**Oleosin (LOC100794728) in Glycine max**

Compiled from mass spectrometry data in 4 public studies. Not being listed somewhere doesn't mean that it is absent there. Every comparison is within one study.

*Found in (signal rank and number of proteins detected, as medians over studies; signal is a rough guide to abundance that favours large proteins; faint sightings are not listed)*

• alternative protein food: no. 86 of 4300 (1 study)
• tofu: no. 210 of 1300 (1 study)
• tempeh (microbial community with Glycine max): no. 200 of 1100 (1 study)
• seed: no. 410 of 3500 (1 study)

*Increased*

• 50 mM CaCl2 vs water, in radicles of germinating soybean seeds: 2.6-fold (n=3)